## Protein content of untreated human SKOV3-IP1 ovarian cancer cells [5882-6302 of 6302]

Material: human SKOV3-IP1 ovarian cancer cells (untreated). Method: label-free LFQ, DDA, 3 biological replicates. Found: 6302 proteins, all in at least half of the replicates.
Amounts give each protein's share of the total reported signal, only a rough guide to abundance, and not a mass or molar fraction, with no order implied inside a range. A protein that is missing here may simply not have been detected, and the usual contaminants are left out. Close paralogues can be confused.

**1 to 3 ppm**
• ABHD5
• AHCYL2
• ALG9
• ALKBH3
• AMACR
• AMN1
• ANAPC10
• ANKRD16
• ANKRD44
• AP4B1
• APEX2
• APLF
• APTX
• ARL6
• ARMC9
• ARNT
• ASMTL
• ATAD3B
• ATF6
• ATG13
• ATG4C
• ATP11A
• ATXN1L
• BCAS3
• BCL9
• BEND3
• BOLA1
• BRIP1
• BRMS1L
• BTBD10
• C2orf72
• CAPRIN2
• CASP10
• CBX6
• CCN1
• CCP110
• CDKN1C
• CENATAC
• CENPA
• CENPM
• CEP192
• CEP76
• CHPT1
• CIAO2A
• CIBAR1
• CLIP4
• CLUAP1
• CMAS
• CMTR2
• CORO2A
• CP
• CPA4
• CPM
• CPNE8
• CRABP2
• CREG1
• CT45A1/CT45A3/CT45A7/…
• CTHRC1
• CUTC
• DCAF11
• DDX60
• DEGS1
• DENND1A
• DENND3
• DESI1
• DHDDS
• DNAJB4
• DNAJC15
• DPP8
• DTNB
• DYNC2I2
• E2F4
• EDEM2
• EEF1AKMT2
• EIF4EBP2
• ELP6
• EMSY
• ENOSF1
• ENPP1
• EPB41L4B
• EPN2
• EPPK1
• ERRFI1
• ETS1
• FAM167A
• FAM177A1
• FAM219A
• FBXO3
• FBXW11/BTRC
• FBXW8
• FCSK
• FGD6
• FGFR1
• FOXRED1
• FOXRED2
• FRMD6
• FSAF1
• GALK2
• GARRE1
• GCNT1
• GDPD1
• GGACT
• GMPR
• GNPTAB
• GPATCH1
• GPN2
• GPRC5B
• GPSM1
• GRK6
• GXYLT1
• H1-0
• HERC6
• HFE
• HIP1
• HIRA
• HJURP
• IFT172
• IFT57
• IFT70A/IFT70B
• IFT80/TRIM59
• IGSF3
• IL6ST
• INO80E
• INPP5B
• IPO13
• ITM2C
• ITPRIP
• JADE1
• KANSL2
• KCTD9
• KIFC3
• LAD1
• LIX1L
• LPCAT4
• LRCH1
• LRCH2
• LYPLAL1
• MAGEA4
• MANBAL
• MBLAC2
• MGAT4B
• MIOS
• MT-ND4
• MTBP
• MTFR1L
• MTMR3
• MX1
• NCOA2
• NCOA4
• NCOA7
• NDFIP1
• NECAP1
• NEK1
• NEK4
• NFIB
• NIPA1
• NNT
• NOA1
• NRDE2
• NSUN6
• OPLAH
• PAN3
• PANX1
• PARL
• PARP2
• PAXIP1
• PDE4DIP
• PDLIM3
• PEX1
• PEX10
• PHAF1
• PIP5K1C
• PLAAT3
• PLD1
• PLD2
• PLEKHM1
• PNMA1
• POLR3G
• PRKD1
• PTPN9
• PTPRG
• PTPRM/PTPRT
• RAD54L2
• RANGRF
• RAPGEF2
• RAPGEF3
• RASSF2
• RASSF8
• RB1CC1
• RBM23
• RBM4B
• RBMXL1
• RDH14
• RETREG2
• RFLNB
• RHBDD1
• RNF11
• RNF138
• RNF149
• RNFT1
• ROR1
• RP9
• RUFY3
• RUSC1
• SALL1
• SCFD2
• SCIN
• SCYL3
• SECISBP2
• SENP8
• SETD9
• SGMS1
• SIK3
• SLC46A1
• SLX4
• SNAPC1
• SNTB1
• SPRED2/SPRED1
• SS18L1
• SSBP3/SSBP2/SSBP4
• STIM2
• STK11
• STK33
• SYNC
• SYNGR1
• SYNPO
• TAF3
• TAOK2
• TARBP1
• TASOR2
• TBL1X/TBL1Y
• TEX2
• TFE3
• TGS1
• THAP12
• TMEM177
• TRAF3IP1
• TRAF7
• TRAM2
• TRIM38
• TRIT1
• TRPT1
• TSEN15
• TTC39C
• TYK2
• UBE2Q2
• UBE3B
• UBN1
• UCK1
• UCKL1
• URGCP
• USP1
• VIPAS39
• VPS51
• WDFY3
• WDSUB1
• WFS1
• XPR1
• XRCC3
• YAF2
• ZFYVE9
• ZNF28/ZNF468/ZNF813/…
• ZNF384
• ZNF92

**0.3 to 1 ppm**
• AGGF1
• AIG1
• AIRIM
• AP1S1
• AP5M1
• ARHGAP23
• ARHGEF10L
• ASF1A
• ASXL2
• ATP11C
• ATP7A
• AVEN
• BCL2L2
• BMP1/TLL2
• BRAF
• BRWD1
• BTN2A1/BTN2A2
• CASP9
• CBX2
• CCHCR1
• CDC6
• CDH1
• CDS1
• CENPN
• CHSY1
• CLK1/CLK4
• COQ3
• CREM
• CRYBG1
• DAGLB
• DLC1
• DNA2
• ELL
• EVI5
• FERMT1
• FHIP1B
• FOXP4
• FYN
• GEN1
• GET1
• GKAP1
• GLB1L2
• GRB10
• GSTM5
• GTF3C6
• HID1
• HIVEP3
• HMGN5
• HYCC1
• IFIT3
• IFT81
• IGSF8
• IRF2
• KDM5A
• KIAA1191
• KLF16
• KMT2B
• LARP1B
• MAFG
• MAN2C1
• MAPDA
• MAST2
• MBD4
• MBOAT1
• MBP
• METAP1D
• MINK1
• MSL3/MSL3B
• MUL1
• MVB12B
• NDUFAF5
• NEK3
• NEO1
• NHS
• NLRX1
• NOTCH2/NOTCH1/NOTCH3
• NOVA1
• NR2F6
• NRCAM
• OGDHL
• OSBPL5
• P2RX4
• PCNX3
• PHYKPL
• PICK1
• PIKFYVE
• PKMYT1
• POLK
• PREX1
• PTDSS1
• PTPN13
• PTPN3
• PYGM
• R3HCC1
• RAB4B
• RANBP6
• RECQL4
• REPS2
• RFX5
• RGL2
• RND3
• RNF169
• RUNX2/RUNX3
• RUSC2
• SAMD4A
• SCAP
• SCD
• SEMA4C
• SH3RF1
• SHFL
• SIRT7
• SMPD2
• SP110
• STARD4
• TAF1
• TAF12
• TAF5
• TBC1D22B
• TBC1D8
• TBPL1
• TCF3
• TICRR
• TMEM126B
• TMEM259
• TNRC6A
• TPGS1
• TPST1
• TPST2
• TRIM13
• TTC7B
• UBXN8
• UQCR10
• USF2
• WDCP
• ZBED1
• ZBTB21
• ZBTB33
• ZFAND1
• ZHX3
• ZMYM1
• ZNF414
• ZNF451
• ZNF668

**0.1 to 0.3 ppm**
• ARHGAP10
• ASH1L
• FGF1
• GPATCH2L
• H1-1
• PCSK1N
• PPP1R35
• RHOB
• ROGDI
• S100A14
• TKTL1

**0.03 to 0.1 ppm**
• GCNA
• PLCE1
• RNASEH1